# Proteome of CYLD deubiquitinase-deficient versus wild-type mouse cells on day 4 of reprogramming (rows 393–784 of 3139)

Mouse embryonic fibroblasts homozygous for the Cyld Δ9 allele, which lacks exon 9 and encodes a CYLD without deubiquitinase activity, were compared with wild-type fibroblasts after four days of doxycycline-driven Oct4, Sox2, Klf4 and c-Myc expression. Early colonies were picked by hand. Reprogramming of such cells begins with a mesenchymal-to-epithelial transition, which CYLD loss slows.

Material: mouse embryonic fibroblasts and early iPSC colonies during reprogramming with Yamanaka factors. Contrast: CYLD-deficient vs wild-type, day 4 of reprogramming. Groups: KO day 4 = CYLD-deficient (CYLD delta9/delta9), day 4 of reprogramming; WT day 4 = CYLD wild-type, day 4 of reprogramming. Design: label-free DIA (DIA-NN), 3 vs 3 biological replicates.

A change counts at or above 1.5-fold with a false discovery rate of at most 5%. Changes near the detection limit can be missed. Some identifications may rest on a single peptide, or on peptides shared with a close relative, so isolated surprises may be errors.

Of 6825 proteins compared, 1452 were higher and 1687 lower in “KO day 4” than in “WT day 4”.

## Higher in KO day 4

| gene name | fold change |
| --- | --- |
| Erh | 2.4× |
| H1-5 | 2.4× |
| Aplp2 | 2.4× |
| Sgcb | 2.4× |
| Ndufa7 | 2.4× |
| Knop1 | 2.4× |
| Ndufs5 | 2.4× |
| Mmp2 | 2.4× |
| Rrp36 | 2.4× |
| Slc25a38 | 2.4× |
| H3-5/H3c1/H3c2/… | 2.4× |
| Itga9 | 2.4× |
| Ndufa11 | 2.4× |
| Steap1 | 2.4× |
| Pdk2 | 2.4× |
| Tm2d2 | 2.4× |
| Lpgat1 | 2.4× |
| Dgke | 2.4× |
| Klf4 | 2.4× |
| H1-4 | 2.4× |
| Cyba | 2.4× |
| Poglut3 | 2.4× |
| App | 2.4× |
| mt-Co3 | 2.4× |
| Ndufb4 | 2.3× |
| Lamc1 | 2.3× |
| Pex14 | 2.3× |
| Dtnb | 2.3× |
| Tpx2 | 2.3× |
| Tapbp | 2.3× |
| Incenp | 2.3× |
| Znf687 | 2.3× |
| Polr1e | 2.3× |
| Aen | 2.3× |
| B3galnt1 | 2.3× |
| Cd82 | 2.3× |
| Cdca5 | 2.3× |
| Ncam1 | 2.3× |
| Znf106 | 2.3× |
| Tspan3 | 2.3× |
| Lama1 | 2.3× |
| Orc1 | 2.3× |
| H1-2/H1-4/H1-5/… | 2.3× |
| Cd80 | 2.3× |
| Gm5592 | 2.3× |
| H2-Q7/H2-Q8/H2-Q9 | 2.3× |
| Pacc1 | 2.3× |
| Shprh | 2.3× |
| Peg10 | 2.3× |
| Yeats2 | 2.3× |
| Cd34 | 2.3× |
| Cenpq | 2.3× |
| Heatr1 | 2.3× |
| Nubpl | 2.3× |
| Nol10 | 2.3× |
| Ddx24 | 2.3× |
| Slc5a6 | 2.3× |
| Mtnd4 | 2.3× |
| Tinagl1 | 2.3× |
| Fbn2 | 2.3× |
| Runx1 | 2.2× |
| Mterf4 | 2.2× |
| LRWD1 | 2.2× |
| Znf280c | 2.2× |
| Hira | 2.2× |
| Hspe1 | 2.2× |
| Mki67 | 2.2× |
| Znf574 | 2.2× |
| Txndc15 | 2.2× |
| Adck5 | 2.2× |
| Rnf6 | 2.2× |
| Banp | 2.2× |
| Rhbdf2 | 2.2× |
| H2ac20 | 2.2× |
| H2-K1 | 2.2× |
| Tmem70 | 2.2× |
| Traf4 | 2.2× |
| Ebna1bp2 | 2.2× |
| H2-L | 2.2× |
| Cnep1r1 | 2.2× |
| Ndufb10 | 2.2× |
| Tmem176b | 2.2× |
| Tcf3 | 2.2× |
| Polr1g | 2.2× |
| Cyb561d2 | 2.2× |
| Hsd17b10 | 2.2× |
| Pgap1 | 2.2× |
| Mtco2 | 2.2× |
| Fv4 | 2.2× |
| Wdr75 | 2.2× |
| Zfp384 | 2.2× |
| Fkbp11 | 2.2× |
| Gxylt1 | 2.2× |
| Spout1 | 2.2× |
| Timm21 | 2.2× |
| Basp1 | 2.2× |
| Phf21a | 2.2× |
| Tmem164 | 2.2× |
| Twnk | 2.2× |
| Cd81 | 2.2× |
| Zfp334 | 2.2× |
| Hdhd3 | 2.2× |
| Notch2 | 2.2× |
| Atp5mf | 2.2× |
| Orc3 | 2.2× |
| Aatf | 2.1× |
| Ccdc86 | 2.1× |
| Bcl7c | 2.1× |
| Polr1f | 2.1× |
| Tasor2 | 2.1× |
| Mrps11 | 2.1× |
| Cenpa | 2.1× |
| Dhx33 | 2.1× |
| Rcl1 | 2.1× |
| Pum3 | 2.1× |
| Slc25a32 | 2.1× |
| Banf1 | 2.1× |
| Edem1 | 2.1× |
| Nsd2 | 2.1× |
| Zdhhc3 | 2.1× |
| Utp23 | 2.1× |
| Mybbp1a | 2.1× |
| Sinhcaf | 2.1× |
| Rab8b | 2.1× |
| Pla2g12a | 2.1× |
| C1d | 2.1× |
| Pigg | 2.1× |
| Kifc1 | 2.1× |
| B3galt6 | 2.1× |
| Rsl1d1 | 2.1× |
| Urb2 | 2.1× |
| Zfp64 | 2.1× |
| Imp3 | 2.1× |
| Sdhaf1 | 2.1× |
| Mcm10 | 2.1× |
| Ddx51 | 2.1× |
| Scarb1 | 2.1× |
| Gle1 | 2.1× |
| Bard1 | 2.1× |
| Rplp2 | 2.1× |
| H1-3 | 2.1× |
| Rcn2 | 2.1× |
| Nsa2 | 2.1× |
| Insr | 2.1× |
| Nol7 | 2.1× |
| Wdr46 | 2.1× |
| Camlg | 2.1× |
| Dcn | 2.1× |
| Noc3l | 2.1× |
| Vezf1 | 2.1× |
| Cyb5a | 2.1× |
| Aldh4a1 | 2.1× |
| Dpm3 | 2.1× |
| Mrps28 | 2.1× |
| Rlf | 2.1× |
| Raly | 2.1× |
| Sox21 | 2.1× |
| Cdk5rap1 | 2.1× |
| Nop2 | 2.1× |
| Ogdhl | 2.1× |
| Anpep | 2.1× |
| Usp36 | 2.1× |
| Zdhhc13 | 2.1× |
| Gk | 2.1× |
| Gpc4 | 2.1× |
| Fbxo11 | 2.1× |
| Tfam | 2.1× |
| Rap2c | 2× |
| Zmpste24 | 2× |
| Bst2 | 2× |
| Srfbp1 | 2× |
| Adpgk | 2× |
| Lmnb1 | 2× |
| Ssbp1 | 2× |
| Dcaf13 | 2× |
| Cdh13 | 2× |
| Hacd2 | 2× |
| Epc1 | 2× |
| Clspn | 2× |
| Erlin1 | 2× |
| Ssr1 | 2× |
| Wdr36 | 2× |
| Pdcd11 | 2× |
| Ddx21 | 2× |
| Slc11a2 | 2× |
| Mtbp | 2× |
| Steap3 | 2× |
| Ndufc2 | 2× |
| Ndufaf6 | 2× |
| Cox5b | 2× |
| Zmynd8 | 2× |
| Mipep | 2× |
| Arl6ip5 | 2× |
| Nup37 | 2× |
| Tor2a | 2× |
| N4bp3 | 2× |

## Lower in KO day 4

| gene name | fold change |
| --- | --- |
| Ddah1 | 3.3× |
| Fam117b | 3.3× |
| Rimoc1 | 3.3× |
| Limd2 | 3.3× |
| Llgl2 | 3.3× |
| Ciao3 | 3.3× |
| Ptpa | 3.3× |
| Ckm/Ckb | 3.3× |
| Scrn1 | 3.2× |
| Park7 | 3.2× |
| Sh3bgrl | 3.2× |
| Gclc | 3.2× |
| Tsr3 | 3.2× |
| Gstm2 | 3.2× |
| Tpi1 | 3.2× |
| Eppk1 | 3.2× |
| Gga3 | 3.2× |
| Ccdc136 | 3.2× |
| Pyhin1 | 3.2× |
| Txnrd3 | 3.2× |
| Dpp3 | 3.2× |
| Ube2v2 | 3.2× |
| Ufc1 | 3.2× |
| Pin4 | 3.2× |
| Pnp | 3.2× |
| Pmm2 | 3.2× |
| Eif4h | 3.2× |
| Glo1 | 3.2× |
| Blmh | 3.1× |
| Phykpl | 3.1× |
| Gmppb | 3.1× |
| Magea13 | 3.1× |
| Smap1 | 3.1× |
| Aqp5 | 3.1× |
| Ywhaz/Ywhaq/Ywhab | 3.1× |
| Pgk1 | 3.1× |
| Pgm3 | 3.1× |
| Acy1 | 3.1× |
| Nudt3 | 3.1× |
| Idi1 | 3.1× |
| Akr1b1 | 3.1× |
| Smap | 3.1× |
| Q9CRC3 | 3.1× |
| Lage3 | 3× |
| Chml | 3× |
| Got1 | 3× |
| Txn | 3× |
| Sdcbp2 | 3× |
| Stmn2 | 3× |
| Adss2 | 3× |
| Pms2 | 3× |
| Psmg2 | 3× |
| Hspb6 | 3× |
| Nampt | 3× |
| Prune1 | 3× |
| Ube2k | 3× |
| Crk | 3× |
| Pkm | 3× |
| Eno3 | 3× |
| Churc1 | 3× |
| Pitpna/Pitpnb | 3× |
| Asns | 3× |
| Serf2 | 3× |
| Mrtfb | 3× |
| Serpinb9b | 3× |
| Pawr | 3× |
| Pitpnb | 3× |
| Ppme1 | 3× |
| Cfl2 | 2.9× |
| Sh3kbp1 | 2.9× |
| Gstm5 | 2.9× |
| Aagab | 2.9× |
| Hmbs | 2.9× |
| Pir | 2.9× |
| Cgn | 2.9× |
| Cfl1 | 2.9× |
| Glmn | 2.9× |
| Ublcp1 | 2.9× |
| Q6PIU9 | 2.9× |
| Fabp5 | 2.9× |
| Smarcd3 | 2.9× |
| Hdac6 | 2.9× |
| Zfand6 | 2.9× |
| Map4 | 2.9× |
| Vcl | 2.9× |
| Ppp1r13l | 2.9× |
| Cap1 | 2.9× |
| Lactb2 | 2.9× |
| Renbp | 2.9× |
| Alkbh3 | 2.9× |
| Pebp1 | 2.9× |
| Cryzl1 | 2.9× |
| Gsto1 | 2.9× |
| Cars1 | 2.9× |
| Ndrg1 | 2.9× |
| Nme2 | 2.9× |
| Cdv3 | 2.9× |
| Nrdc | 2.9× |
| Nanp | 2.9× |
| Fcho2 | 2.9× |
| Tbc1d13 | 2.8× |
| Itfg2 | 2.8× |
| Arhgdib | 2.8× |
| Map1a | 2.8× |
| Spag9 | 2.8× |
| Sec24d | 2.8× |
| Cpped1 | 2.8× |
| Ezr/Msn/Rdx | 2.8× |
| Cmpk1 | 2.8× |
| Pfn2 | 2.8× |
| Eno1 | 2.8× |
| Adap1 | 2.8× |
| Ube2t | 2.8× |
| Ppia | 2.8× |
| Taldo1 | 2.8× |
| Ndrg2 | 2.8× |
| Arfgap3 | 2.8× |
| Selenow | 2.8× |
| Arfgap1 | 2.8× |
| Psat1 | 2.8× |
| Tkt | 2.8× |
| Ppm1a | 2.8× |
| Myl9 | 2.8× |
| Adprs | 2.8× |
| Map3k7 | 2.8× |
| Akr1a1 | 2.7× |
| Trim16 | 2.7× |
| Ccdc174 | 2.7× |
| Pfn1 | 2.7× |
| Mthfsd | 2.7× |
| Ly6c1 | 2.7× |
| Pde4d | 2.7× |
| Tax1bp3 | 2.7× |
| Ap4m1 | 2.7× |
| Eif1/Eif1b | 2.7× |
| Dip2b | 2.7× |
| Plek2 | 2.7× |
| Asl | 2.7× |
| Dok1 | 2.7× |
| Pdap1 | 2.7× |
| Cab39/Cab39l | 2.7× |
| Atg2a | 2.7× |
| Alad | 2.7× |
| Itpa | 2.7× |
| Blvra | 2.7× |
| Vps37a | 2.7× |
| Tjp2 | 2.7× |
| Arpin | 2.7× |
| Ubfd1 | 2.7× |
| Tbcel | 2.7× |
| Dip2a | 2.7× |
| Dnajb4 | 2.7× |
| Clic4 | 2.7× |
| Hars1 | 2.7× |
| Capn1 | 2.7× |
| Tes | 2.7× |
| Twf2 | 2.7× |
| Isyna1 | 2.7× |
| Zc2hc1a | 2.7× |
| Impa1 | 2.7× |
| Wdr1 | 2.7× |
| Tbc1d8b | 2.7× |
| Nucks1 | 2.7× |
| Rin1 | 2.6× |
| Ube2a | 2.6× |
| Cbl | 2.6× |
| Psmb3 | 2.6× |
| Arih2 | 2.6× |
| Rpl39 | 2.6× |
| Prdx2 | 2.6× |
| Gmppa | 2.6× |
| Map6 | 2.6× |
| Pgam1 | 2.6× |
| Hikeshi | 2.6× |
| Pfas | 2.6× |
| Apeh | 2.6× |
| Denr | 2.6× |
| Tbca | 2.6× |
| Scrn2 | 2.6× |
| Ywhah | 2.6× |
| Abhd14b | 2.6× |
| Arrb1 | 2.6× |
| Copz2 | 2.6× |
| Ugp2 | 2.6× |
| Pdxk | 2.6× |
| Tbcc | 2.6× |
| Asrgl1 | 2.6× |
| Gnpda1 | 2.6× |
| Cops7a | 2.6× |
| Eif4b | 2.6× |
| Tbcb | 2.6× |
| Susd2 | 2.6× |
| Rabggta | 2.6× |
| Elp5 | 2.6× |
| Atxn1 | 2.6× |
| Ppp1r14b | 2.6× |